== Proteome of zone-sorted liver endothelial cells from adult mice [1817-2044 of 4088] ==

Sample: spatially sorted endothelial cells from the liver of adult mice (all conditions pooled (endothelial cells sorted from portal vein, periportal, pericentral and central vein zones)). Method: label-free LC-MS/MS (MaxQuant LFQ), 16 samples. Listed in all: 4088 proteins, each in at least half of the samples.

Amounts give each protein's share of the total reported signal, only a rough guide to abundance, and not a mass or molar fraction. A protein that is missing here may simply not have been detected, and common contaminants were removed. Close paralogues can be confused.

1817. Atp6v1e1 [61 ppm]
1818. Pdcd6 [61 ppm]
1819. Plxnb2 [61 ppm]
1820. Macf1 [61 ppm]
1821. Cdk4 [61 ppm]
1822. Fcsk [61 ppm]
1823. Prrc2a [61 ppm]
1824. Rbm10 [61 ppm]
1825. Chordc1 [61 ppm]
1826. Znfx1 [60 ppm]
1827. Mms19 [60 ppm]
1828. Rps6ka1 [60 ppm]
1829. Ube2d2/Ube2d3 [60 ppm]
1830. Fer [60 ppm]
1831. Gmds [60 ppm]
1832. Stx8 [60 ppm]
1833. Afg3l2 [60 ppm]
1834. Thoc1 [60 ppm]
1835. Mb21d2 [60 ppm]
1836. Ethe1 [60 ppm]
1837. Aldob [60 ppm]
1838. Ubr1 [60 ppm]
1839. Nid1 [60 ppm]
1840. Flot2 [60 ppm]
1841. Pitpnm2 [60 ppm]
1842. Mon2 [60 ppm]
1843. Pank4 [60 ppm]
1844. Rabep1 [59 ppm]
1845. Ppme1 [59 ppm]
1846. Vav3 [59 ppm]
1847. Sun1 [59 ppm]
1848. Atp5mf [59 ppm]
1849. Entpd5 [59 ppm]
1850. Palld [59 ppm]
1851. Heatr5b [59 ppm]
1852. Tmem30a [58 ppm]
1853. Gnb4 [58 ppm]
1854. Ppp1r9b [58 ppm]
1855. Arhgap25 [58 ppm]
1856. Dnase2 [58 ppm]
1857. Tecr [58 ppm]
1858. Lrrfip1 [58 ppm]
1859. Lrch3 [58 ppm]
1860. Srrm2 [58 ppm]
1861. Tbc1d5 [58 ppm]
1862. Ubxn6 [58 ppm]
1863. Cog1 [58 ppm]
1864. Tprg1l [58 ppm]
1865. Adarb1 [58 ppm]
1866. Mccc1 [58 ppm]
1867. Pelp1 [57 ppm]
1868. Hectd3 [57 ppm]
1869. Rnf40 [57 ppm]
1870. Adss2 [57 ppm]
1871. Gatd3 [57 ppm]
1872. Marcksl1 [57 ppm]
1873. Hfe [57 ppm]
1874. Stk3 [57 ppm]
1875. Plekhf2 [57 ppm]
1876. Psmd8 [57 ppm]
1877. Stx4 [57 ppm]
1878. Snap29 [57 ppm]
1879. Dhx38 [56 ppm]
1880. Arid1a [56 ppm]
1881. P06330 (Ig heavy chain V region AC38 205.12) [56 ppm]
1882. Myh10 [56 ppm]
1883. Arfgap1 [56 ppm]
1884. Phf2 [56 ppm]
1885. Nectin2 [56 ppm]
1886. Anp32e [56 ppm]
1887. Spats2 [56 ppm]
1888. Tm9sf4 [56 ppm]
1889. Tinagl1 [56 ppm]
1890. Flot1 [56 ppm]
1891. Sirpa [56 ppm]
1892. Cp [56 ppm]
1893. Rbms1 [56 ppm]
1894. Rab35 [56 ppm]
1895. Gcc2 [56 ppm]
1896. Mid1 [56 ppm]
1897. Fnta [55 ppm]
1898. Rabggta [55 ppm]
1899. Map4k2 [55 ppm]
1900. Sf3a2 [55 ppm]
1901. Akr7a2 [55 ppm]
1902. Xpo5 [55 ppm]
1903. Pitpnb [55 ppm]
1904. Rin3 [55 ppm]
1905. Lancl2 [55 ppm]
1906. Pla2g15 [55 ppm]
1907. Asl [55 ppm]
1908. Ssr4 [55 ppm]
1909. Ppp1cc [55 ppm]
1910. Atox1 [55 ppm]
1911. Cstf3 [55 ppm]
1912. Rcsd1 [55 ppm]
1913. Eif4g3 [55 ppm]
1914. Rab8a [55 ppm]
1915. Plpp1 [55 ppm]
1916. Hdhd2 [55 ppm]
1917. Rps24 [55 ppm]
1918. Engase [54 ppm]
1919. Vasp [54 ppm]
1920. Clptm1 [54 ppm]
1921. Tnpo3 [54 ppm]
1922. Pycr3 [54 ppm]
1923. Tbk1 [54 ppm]
1924. Cycs [54 ppm]
1925. Ptprm [54 ppm]
1926. Mia2 [54 ppm]
1927. Cpsf1 [54 ppm]
1928. Nup107 [54 ppm]
1929. Tsg101 [53 ppm]
1930. Gbp5 [53 ppm]
1931. Sfxn1 [53 ppm]
1932. Nrp1 [53 ppm]
1933. RTRAF [53 ppm]
1934. Snrpd2 [53 ppm]
1935. Gabpa [53 ppm]
1936. Vps33b [53 ppm]
1937. Serpina3f [53 ppm]
1938. Rapgef3 [53 ppm]
1939. Wdr26 [53 ppm]
1940. Nup88 [53 ppm]
1941. Degs1 [53 ppm]
1942. Pygm [53 ppm]
1943. Pcmt1 [53 ppm]
1944. Ube3a [53 ppm]
1945. Tspan7 [53 ppm]
1946. Ptpn1 [52 ppm]
1947. Pmpca [52 ppm]
1948. Aimp2 [52 ppm]
1949. Rrm1 [52 ppm]
1950. Cfl2 [52 ppm]
1951. Gimap9 [52 ppm]
1952. Kif1b [52 ppm, detected in 9 of 16]
1953. Gatd1 [52 ppm]
1954. Sec62 [52 ppm]
1955. Cpt2 [52 ppm]
1956. Tsnax [52 ppm]
1957. Golga5 [52 ppm]
1958. Ifih1 [52 ppm]
1959. Dynll1 [52 ppm]
1960. Nfib [52 ppm]
1961. Atl1 [52 ppm]
1962. Ugt1a1 [51 ppm]
1963. Serpinc1 [51 ppm]
1964. Gripap1 [51 ppm]
1965. Txn [51 ppm]
1966. Fgb [51 ppm]
1967. Prkcb [51 ppm]
1968. Ube2l3 [51 ppm]
1969. Wdr91 [51 ppm]
1970. Rpl29 [51 ppm]
1971. Aspscr1 [51 ppm]
1972. Myo1d [51 ppm]
1973. Vps51 [51 ppm]
1974. Bmpr2 [51 ppm]
1975. Cbl [51 ppm]
1976. Trim3 [51 ppm]
1977. Ston1 [51 ppm]
1978. Vwa8 [51 ppm]
1979. Arf6 [51 ppm]
1980. Cad [51 ppm]
1981. Rapgef1 [51 ppm]
1982. Rai14 [51 ppm]
1983. Ola1 [50 ppm]
1984. Sbf1 [50 ppm]
1985. Cpsf3 [50 ppm]
1986. Washc1 [50 ppm]
1987. Ykt6 [50 ppm]
1988. Eml3 [50 ppm]
1989. Chp1 [50 ppm]
1990. Irf2bp2 [50 ppm]
1991. Atp8a1 [50 ppm]
1992. Cul2 [50 ppm]
1993. Gbe1 [50 ppm]
1994. Rhot1 [50 ppm]
1995. Abcd3 [50 ppm]
1996. Arfgap2 [50 ppm]
1997. Psmd9 [50 ppm]
1998. Ggh [50 ppm]
1999. Sgsh [50 ppm]
2000. Tbc1d1 [49 ppm]
2001. Ubqln2 [49 ppm]
2002. Macroh2a1 [49 ppm]
2003. Tcirg1 [49 ppm]
2004. Clec14a [49 ppm]
2005. Smad1/Smad5 [49 ppm]
2006. Cyb5r1 [49 ppm]
2007. Prkcq [49 ppm]
2008. Nhlrc2 [49 ppm]
2009. Tpm1 [49 ppm]
2010. Rab8b [49 ppm]
2011. Prkg1 [49 ppm]
2012. Ergic1 [49 ppm]
2013. Mta1 [49 ppm]
2014. Ugt2b17 [49 ppm]
2015. Bcat2 [49 ppm]
2016. Aup1 [49 ppm]
2017. Prps1 [48 ppm]
2018. Usp19 [48 ppm]
2019. Pcif1 [48 ppm]
2020. Rps15 [48 ppm]
2021. Gsdmd [48 ppm]
2022. Ints1 [48 ppm]
2023. Cpsf7 [48 ppm]
2024. Wdr48 [48 ppm]
2025. Tmem214 [48 ppm]
2026. Dkc1 [48 ppm]
2027. C2cd2 [48 ppm]
2028. Dock4 [48 ppm]
2029. Dnajc11 [48 ppm]
2030. Snrpe [48 ppm]
2031. Vps36 [48 ppm]
2032. Bcam [47 ppm]
2033. Eif3j1/Eif3j2 [47 ppm]
2034. Sparc [47 ppm]
2035. Igtp [47 ppm]
2036. Gimap5 [47 ppm]
2037. Urod [47 ppm]
2038. Rbsn [47 ppm]
2039. Psmb6 [47 ppm]
2040. Tcea1 [47 ppm]
2041. Rnmt [47 ppm]
2042. Tor1aip2 [47 ppm]
2043. Pdxdc1 [47 ppm]
2044. Ifitm3 [47 ppm]